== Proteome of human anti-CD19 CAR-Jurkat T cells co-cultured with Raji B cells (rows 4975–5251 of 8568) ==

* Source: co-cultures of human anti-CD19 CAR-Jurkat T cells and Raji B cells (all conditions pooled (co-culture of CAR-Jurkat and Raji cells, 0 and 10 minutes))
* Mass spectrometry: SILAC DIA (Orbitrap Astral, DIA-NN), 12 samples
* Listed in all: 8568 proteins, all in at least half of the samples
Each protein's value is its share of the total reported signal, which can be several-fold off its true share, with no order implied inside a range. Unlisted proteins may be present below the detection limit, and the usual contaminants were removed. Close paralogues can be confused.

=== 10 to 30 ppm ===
gene,description
ABCC4,ATP-binding cassette sub-family C member 4
ACBD6,Acyl-CoA-binding domain-containing protein 6
ACOT8,Acyl-coenzyme A thioesterase 8
AFF1,AF4/FMR2 family member 1
ALG9,"Alpha-1,2-mannosyltransferase ALG9"
AMDHD2,N-acetylglucosamine-6-phosphate deacetylase
ANAPC2,Anaphase-promoting complex subunit 2
ANO6,Anoctamin-6
ANTXR2,Anthrax toxin receptor 2
AP5S1,AP-5 complex subunit sigma-1
APC,Adenomatous polyposis coli protein
APOBEC3C,DNA dC->dU-editing enzyme APOBEC-3C
ARHGAP35,Rho GTPase-activating protein 35
ATPAF2,ATP synthase mitochondrial F1 complex assembly factor 2
B4GALT1,"Beta-1,4-galactosyltransferase 1"
BAG1,BAG family molecular chaperone regulator 1
BANP,Protein BANP
BPHL,Serine hydrolase BPHL
BRAF,Serine/threonine-protein kinase B-raf
BRD9,Bromodomain-containing protein 9
BTRC,F-box/WD repeat-containing protein 1A
C2orf76,UPF0538 protein C2orf76
C4B,Complement C4-B
CAAP1,Caspase activity and apoptosis inhibitor 1
CAMSAP3,Calmodulin-regulated spectrin-associated protein 3
CARNMT1,Carnosine N-methyltransferase
CAST,Calpastatin
CBX2,Chromobox protein homolog 2
CCDC90B,"Coiled-coil domain-containing protein 90B, mitochondrial"
CCND3,G1/S-specific cyclin-D3
CCNH,Cyclin-H
CCNT1,Cyclin-T1
CD1A,T-cell surface glycoprotein CD1a
CD86,T-lymphocyte activation antigen CD86
CDIPT,CDP-diacylglycerol--inositol 3-phosphatidyltransferase
CDK13,Cyclin-dependent kinase 13
CENPH,Centromere protein H
CEP41,Centrosomal protein of 41 kDa
CEP43,Centrosomal protein 43
CHKA,Choline kinase alpha
CHTF8,Chromosome transmission fidelity protein 8 homolog
CIB1,Calcium and integrin-binding protein 1
CLCN7,H(+)/Cl(-) exchange transporter 7
CLEC16A,Protein CLEC16A
CLK3,Dual specificity protein kinase CLK3
CMC2,COX assembly mitochondrial protein 2 homolog
COG6,Conserved oligomeric Golgi complex subunit 6
COX11,"Cytochrome c oxidase assembly protein COX11, mitochondrial"
COX17,Cytochrome c oxidase copper chaperone
CRAMP1,Protein cramped-like
CREBBP,CREB-binding protein
CRTC2,CREB-regulated transcription coactivator 2
CTNNB1,Catenin beta-1
CWC25,Pre-mRNA-splicing factor CWC25 homolog
CYBC1,Cytochrome b-245 chaperone 1
D2HGDH,"D-2-hydroxyglutarate dehydrogenase, mitochondrial"
DAGLB,Diacylglycerol lipase-beta
DCP2,m7GpppN-mRNA hydrolase
DDX28,Probable ATP-dependent RNA helicase DDX28
DENND4B,DENN domain-containing protein 4B
DGKZ,Diacylglycerol kinase zeta
DGUOK,"Deoxyguanosine kinase, mitochondrial"
DHX40,Probable ATP-dependent RNA helicase DHX40
DMAC2L,"ATP synthase subunit s, mitochondrial"
DNAL1,Dynein axonemal light chain 1
DOLPP1,Dolichyldiphosphatase 1
DPP7,Dipeptidyl peptidase 2
DPY19L1,Protein C-mannosyl-transferase DPY19L1
DROSHA,Ribonuclease 3
DSTYK,Dual serine/threonine and tyrosine protein kinase
DTL,Denticleless protein homolog
DUSP12,Dual specificity protein phosphatase 12
DVL1,Segment polarity protein dishevelled homolog DVL-1
EGLN1,Egl nine homolog 1
EIF4ENIF1,Eukaryotic translation initiation factor 4E transporter
ELP5,Elongator complex protein 5
ERGIC2,Endoplasmic reticulum-Golgi intermediate compartment protein 2
F11R,Junctional adhesion molecule A
FAM193A,Protein FAM193A
FARP2,"FERM, ARHGEF and pleckstrin domain-containing protein 2"
FASTK,Fas-activated serine/threonine kinase
FDX1,"Adrenodoxin, mitochondrial"
FHIT,Bis(5'-adenosyl)-triphosphatase
FLAD1,FAD synthase
FLCN,Folliculin
FNDC3A,Fibronectin type-III domain-containing protein 3A
FSCN1,Fascin
GALNT1,Polypeptide N-acetylgalactosaminyltransferase 1
GAS2,Growth arrest-specific protein 2
GNB1L,Guanine nucleotide-binding protein subunit beta-like protein 1
GPATCH8,G patch domain-containing protein 8
GPCPD1,Glycerophosphocholine phosphodiesterase GPCPD1
HAUS5,HAUS augmin-like complex subunit 5
HBQ1,Hemoglobin subunit theta-1
HDHD3,Haloacid dehalogenase-like hydrolase domain-containing protein 3
HECTD3,E3 ubiquitin-protein ligase HECTD3
HECTD4,Probable E3 ubiquitin-protein ligase HECTD4
HIRA,Protein HIRA
HLCS,Biotin--protein ligase
HSH2D,Hematopoietic SH2 domain-containing protein
IFIT5,Interferon-induced protein with tetratricopeptide repeats 5
IKBKG,NF-kappa-B essential modulator
INPP5F,Phosphatidylinositide phosphatase SAC2
INPP5K,Inositol polyphosphate 5-phosphatase K
INPPL1,"Phosphatidylinositol 3,4,5-trisphosphate 5-phosphatase 2"
INTS12,Integrator complex subunit 12
IRF8,Interferon regulatory factor 8
IVNS1ABP,Influenza virus NS1A-binding protein
KAT8,Histone acetyltransferase KAT8
KATNAL1,Katanin p60 ATPase-containing subunit A-like 1
KCTD10,BTB/POZ domain-containing adapter for CUL3-mediated RhoA degradation protein 3
KIF16B,Kinesin-like protein KIF16B
KIF1B,Kinesin-like protein KIF1B
KLHDC3,Kelch domain-containing protein 3
KLHL18,Kelch-like protein 18
KRAS,GTPase KRas
LAPTM5,Lysosomal-associated transmembrane protein 5
LDB1,LIM domain-binding protein 1
LIPT2,"Octanoyl-[acyl-carrier-protein]:protein N-octanoyltransferase LIPT2, mitochondrial"
LLGL1,Lethal(2) giant larvae protein homolog 1
LMAN2L,VIP36-like protein
LRCH3,DISP complex protein LRCH3
LRCH4,Leucine-rich repeat and calponin homology domain-containing protein 4
LY75,Lymphocyte antigen 75
MAD2L2,Mitotic spindle assembly checkpoint protein MAD2B
MAGEA9,Melanoma-associated antigen 9
MALT1,Mucosa-associated lymphoid tissue lymphoma translocation protein 1
MAPK8,Mitogen-activated protein kinase 8
MCEE,"Methylmalonyl-CoA epimerase, mitochondrial"
MED14,Mediator of RNA polymerase II transcription subunit 14
MED27,Mediator of RNA polymerase II transcription subunit 27
MED6,Mediator of RNA polymerase II transcription subunit 6
METTL26,Methyltransferase-like 26
MFF,Mitochondrial fission factor
MIA3,Transport and Golgi organization protein 1 homolog
MMTAG2,Multiple myeloma tumor-associated protein 2
MROH1,Maestro heat-like repeat-containing protein family member 1
MRPL51,Large ribosomal subunit protein mL51
MSMO1,Methylsterol monooxygenase 1
MTMR4,"Phosphatidylinositol-3,5-bisphosphate 3-phosphatase MTMR4"
MTMR6,"Phosphatidylinositol-3,5-bisphosphate 3-phosphatase MTMR6"
N4BP2L2,NEDD4-binding protein 2-like 2
NAA35,"N-alpha-acetyltransferase 35, NatC auxiliary subunit"
NDUFAB1,"Acyl carrier protein, mitochondrial"
NECAB3,N-terminal EF-hand calcium-binding protein 3
NEIL3,Endonuclease 8-like 3
NEK4,Serine/threonine-protein kinase Nek4
NFIX,Nuclear factor 1 X-type
NFKBIE,NF-kappa-B inhibitor epsilon
NKAP,NF-kappa-B-activating protein
NMNAT1,Nicotinamide/nicotinic acid mononucleotide adenylyltransferase 1
NOL12,Nucleolar protein 12
NOL8,Nucleolar protein 8
NPTN,Neuroplastin
NR2C1,Nuclear receptor subfamily 2 group C member 1
NRDE2,Nuclear exosome regulator NRDE2
NUDT15,Nucleotide triphosphate diphosphatase NUDT15
ORC1,Origin recognition complex subunit 1
ORC6,Origin recognition complex subunit 6
P2RX5,P2X purinoceptor 5
PANK2,"Pantothenate kinase 2, mitochondrial"
PARD6B,Partitioning defective 6 homolog beta
PAXIP1,PAX-interacting protein 1
PDZD11,PDZ domain-containing protein 11
PEX16,Peroxisomal membrane protein PEX16
PGGT1B,Geranylgeranyl transferase type-1 subunit beta
PIP4K2C,Phosphatidylinositol 5-phosphate 4-kinase type-2 gamma
PIP5K1A,Phosphatidylinositol 4-phosphate 5-kinase type-1 alpha
PLA2G6,85/88 kDa calcium-independent phospholipase A2
PLEKHA1,Pleckstrin homology domain-containing family A member 1
PLEKHA2,Pleckstrin homology domain-containing family A member 2
POLB,DNA polymerase beta
POLE,DNA polymerase epsilon catalytic subunit A
POLG2,DNA polymerase subunit gamma-2
POLR3C,DNA-directed RNA polymerase III subunit RPC3
PRKCB,Protein kinase C beta type
PRKRIP1,PRKR-interacting protein 1
PTTG1IP,Pituitary tumor-transforming gene 1 protein-interacting protein
PUDP,Pseudouridine-5'-phosphatase
PUS7L,Pseudouridylate synthase PUS7L
PYGO2,Pygopus homolog 2
QRSL1,"Glutamyl-tRNA(Gln) amidotransferase subunit A, mitochondrial"
RAB23,Ras-related protein Rab-23
RAB29,Ras-related protein Rab-7L1
RAB33A,Ras-related protein Rab-33A
RAB4A,Ras-related protein Rab-4A
RALBP1,RalA-binding protein 1
RAPGEF6,Rap guanine nucleotide exchange factor 6
RASA4,Ras GTPase-activating protein 4
RASGRP2,RAS guanyl-releasing protein 2
RASSF6,Ras association domain-containing protein 6
RBMS1,"RNA-binding motif, single-stranded-interacting protein 1"
RBMXL1,"RNA binding motif protein, X-linked-like-1"
RGS13,Regulator of G-protein signaling 13
RHPN2,Rhophilin-2
RIC1,Guanine nucleotide exchange factor subunit RIC1
RIOK3,Serine/threonine-protein kinase RIO3
RNF169,E3 ubiquitin-protein ligase RNF169
RNF185,E3 ubiquitin-protein ligase RNF185
RNFT2,E3 ubiquitin-protein ligase RNFT2
RPS6KA4,Ribosomal protein S6 kinase alpha-4
RPS6KB2,Ribosomal protein S6 kinase beta-2
RPTOR,Regulatory-associated protein of mTOR
RRAGA,Ras-related GTP-binding protein A
RWDD4,RWD domain-containing protein 4
SEPTIN3,Neuronal-specific septin-3
SERINC5,Serine incorporator 5
SIX6,Homeobox protein SIX6
SLAIN2,SLAIN motif-containing protein 2
SLC12A2,Solute carrier family 12 member 2
SLC20A1,Sodium-dependent phosphate transporter 1
SLC25A17,Peroxisomal membrane protein PMP34
SLC2A6,"Solute carrier family 2, facilitated glucose transporter member 6"
SLC38A5,Sodium-coupled neutral amino acid transporter 5
SLC44A1,Choline transporter-like protein 1
SOWAHB,Ankyrin repeat domain-containing protein SOWAHB
SP140L,Nuclear body protein SP140-like protein
SPDL1,Protein Spindly
SPIN1,Spindlin-1
SPINDOC,Spindlin interactor and repressor of chromatin-binding protein
SPRED2,"Sprouty-related, EVH1 domain-containing protein 2"
SPTA1,"Spectrin alpha chain, erythrocytic 1"
ST14,Suppressor of tumorigenicity 14 protein
STIM2,Stromal interaction molecule 2
STK38,Serine/threonine-protein kinase 38
STOM,Stomatin
STX4,Syntaxin-4
STX8,Syntaxin-8
SUDS3,Sin3 histone deacetylase corepressor complex component SDS3
SUN1,SUN domain-containing protein 1
SURF2,Surfeit locus protein 2
SYAP1,Synapse-associated protein 1
SYNGR3,Synaptogyrin-3
TAF12,Transcription initiation factor TFIID subunit 12
TAOK2,Serine/threonine-protein kinase TAO2
TBX22,T-box transcription factor TBX22
TCF3,Transcription factor E2-alpha
TENT4B,Terminal nucleotidyltransferase 4B
TFCP2,Alpha-globin transcription factor CP2
TGFB1,Transforming growth factor beta-1 proprotein
THEMIS2,Protein THEMIS2
TLK2,Serine/threonine-protein kinase tousled-like 2
TMEM65,Transmembrane protein 65
TNIP1,TNFAIP3-interacting protein 1
TNRC6A,Trinucleotide repeat-containing gene 6A protein
TOP3B,DNA topoisomerase 3-beta-1
TRAPPC11,Trafficking protein particle complex subunit 11
TRAPPC9,Trafficking protein particle complex subunit 9
TRIM21,E3 ubiquitin-protein ligase TRIM21
TRIP4,Activating signal cointegrator 1
TRPC4AP,Short transient receptor potential channel 4-associated protein
TRUB2,"Pseudouridylate synthase TRUB2, mitochondrial"
TSTD1,Thiosulfate:glutathione sulfurtransferase
TTC28,Tetratricopeptide repeat protein 28
TUSC2,Tumor suppressor candidate 2
UBE2G2,Ubiquitin-conjugating enzyme E2 G2
UHMK1,Serine/threonine-protein kinase Kist
UQCC6,Ubiquinol-cytochrome c reductase complex assembly factor 6
URM1,Ubiquitin-related modifier 1
USP8,Ubiquitin carboxyl-terminal hydrolase 8
VCAN,Versican core protein
VIPAS39,Spermatogenesis-defective protein 39 homolog
VPS13D,Intermembrane lipid transfer protein VPS13D
VPS16,Vacuolar protein sorting-associated protein 16 homolog
VPS28,Vacuolar protein sorting-associated protein 28 homolog
VPS53,Vacuolar protein sorting-associated protein 53 homolog
WDR37,WD repeat-containing protein 37
WDR89,WD repeat-containing protein 89
WIPI2,WD repeat domain phosphoinositide-interacting protein 2
YIPF4,Protein YIPF4
ZBTB7A,Zinc finger and BTB domain-containing protein 7A
ZFC3H1,Zinc finger C3H1 domain-containing protein
ZHX2,Zinc fingers and homeoboxes protein 2
ZNF143,Zinc finger protein 143
ZNF609,Zinc finger protein 609
ZNF787,Zinc finger protein 787
ZNHIT6,Box C/D snoRNA protein 1